# P15RS – Regulation of nuclear pre-mRNA domain-containing protein in Homo sapiens

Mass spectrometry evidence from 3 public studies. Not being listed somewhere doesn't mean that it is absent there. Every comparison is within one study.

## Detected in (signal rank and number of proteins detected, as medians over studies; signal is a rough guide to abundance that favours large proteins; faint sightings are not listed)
THP-1 cells	rank 3100 of 4800 (1 study)
T24 cells	rank 3800 of 5700 (1 study)
AML cells	rank 3900 of 5700 (1 study)